PEX2 (Peroxisomal biogenesis factor 2) in Saccharomyces cerevisiae

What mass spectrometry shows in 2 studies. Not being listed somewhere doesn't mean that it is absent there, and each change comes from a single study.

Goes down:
nitrogen limitation (C/N 30) vs carbon limitation — Saccharomyces cerevisiae chemostat cultures at dilution rate 0.2 per hour — 1.6x (n=2)
nitrogen limitation (C/N 50) vs carbon limitation — Saccharomyces cerevisiae chemostat cultures at dilution rate 0.2 per hour — 2.1x (n=2)
nitrogen limitation (C/N 115) vs carbon limitation — Saccharomyces cerevisiae chemostat cultures at dilution rate 0.2 per hour — 2.1x (n=2)

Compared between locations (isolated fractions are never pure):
Elo3-isolated ER membranes vs whole cell lysate — Saccharomyces cerevisiae cells expressing Elo3 bait grown in SCD complete medium — 11x higher (n=3)
Rtn1-isolated ER membranes vs whole cell lysate — Saccharomyces cerevisiae cells expressing Rtn1 bait grown in SCD complete medium — 12x higher (n=3)